Ift81 – Intraflagellar transport protein 81 homolog, Mus musculus

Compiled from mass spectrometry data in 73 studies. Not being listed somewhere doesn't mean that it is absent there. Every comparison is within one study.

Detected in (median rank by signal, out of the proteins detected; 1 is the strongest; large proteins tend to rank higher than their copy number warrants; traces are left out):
- round spermatids | no. 950 of 6100 (2 studies, 680 to 1200)
- MIN6 cells | no. 1300 of 8300 (1 study)
- alveolar type 2 cells | no. 940 of 3700 (1 study)
- cortical GFP-negative cells | no. 1200 of 3200 (1 study)
- midbrain | no. 1500 of 5100 (1 study)
- testis | no. 1700 of 5500 (8 studies, middle half 1100 to 2500)
- forebrain | no. 2100 of 7600 (1 study)
- spermatocytes | no. 2300 of 7000 (1 study)
- embryo head | no. 2500 of 7400 (1 study)
- spermatogonia | no. 2600 of 5900 (2 studies, 2200 to 3100)
- neural stem cells | no. 3000 of 6200 (2 studies, 1400 to 4600)
- circle of Willis | no. 2400 of 4000 (1 study)
- muscle stem cells | no. 3300 of 6900 (1 study)
- pancreatic islets | no. 3700 of 8500 (2 studies, 2800 to 4500)
- retina | no. 3500 of 7500 (2 studies, 2800 to 4200)
- cerebral cortex | no. 3900 of 8600 (1 study)
- striatum | no. 3600 of 6500 (3 studies, 1400 to 3900)
- brain | no. 3700 of 6900 (8 studies, middle half 2400 to 4300)
- embryonic fibroblasts | no. 3800 of 7300 (4 studies, 2700 to 4500)
- cortical astrocytes | no. 3600 of 6500 (1 study)
- astrocytes | no. 3700 of 6800 (2 studies, 3300 to 4100)
- B16-F10 cells | no. 3900 of 7400 (1 study)
- kidney | no. 4500 of 9000 (2 studies, 4100 to 4800)
- lung fibroblasts | no. 4000 of 7100 (1 study)
- E0771 cells | no. 3700 of 6000 (1 study)
- hippocampus | no. 4000 of 6500 (3 studies, 1700 to 4500)
- liver | no. 5100 of 11000 (1 study)
- lung | no. 4400 of 7700 (4 studies, 3400 to 6300)
- thalamus | no. 4800 of 8800 (1 study)
- fibroblasts | no. 4700 of 7900 (1 study)
- brain endothelial cells | no. 4600 of 7200 (1 study)
- neural progenitor cells | no. 4300 of 6300 (1 study)
- primary neurons | no. 5300 of 9200 (1 study)
- anterior presomitic mesoderm | no. 4900 of 7800 (1 study)
- embryonic stem cells | no. 4800 of 7700 (2 studies, 4800 to 4900)
- podocytes | no. 4800 of 7400 (1 study)
- somites | no. 4900 of 7800 (1 study)
- posterior presomitic mesoderm | no. 4900 of 7800 (1 study)
- kidney glomerulus | no. 5300 of 8800 (1 study)
- spinal cord stem cell cultures | no. 5000 of 7700 (1 study)
- cortical neurons | no. 5200 of 8600 (1 study)
- hippocampal neurons | no. 5200 of 8000 (1 study)
- thoracic aorta | no. 5400 of 7900 (1 study)
- subcutaneous adipose tissue | no. 6000 of 8700 (1 study)
- visceral adipose tissue | no. 6100 of 8700 (1 study)

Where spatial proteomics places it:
- actin-binding proteins | cortical neurons, primary neurons

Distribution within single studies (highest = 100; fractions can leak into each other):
- brain 100, kidney 64, liver 39

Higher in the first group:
- 96 h vs 0 h [mouse embryonic stem cell-derived gastruloids]: quantified only in 96 h (n=3)
- 120 h vs 0 h [mouse embryonic stem cell-derived gastruloids]: quantified only in 120 h (n=3)
- ethanol vs untreated, in Bbs4 knockout cells [mouse kidney medullary (KM) cells]: quantified only in Bbs4 KO EtOH (n=3)
- early pachytene vs zygotene spermatocytes [sorted male germ cells from mouse testis]: 1.7× (n=3)

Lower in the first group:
- 4 weeks vs 1 week of age [kidney of C57BL/6J mice]: 1.5× (n=10)
- Ndufs4 knockout vs non-targeting control [allograft tumors of mouse melanoma cells grown in C57BL/6 mice]: 1.3× (n=4)
- Mov10l1 conditional knockout vs littermate control [testes of adult mice]: 2.1× (n=5)
- NHWD870 (4 mg/kg, 3 weeks) vs untreated [testis of six-week-old male C57 mice]: 1.5× (n=3)

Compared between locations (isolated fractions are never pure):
- kidney vs brain [Mus musculus]: 1.6× lower (n=2)
- liver vs brain [Mus musculus]: 2.6× lower (n=2)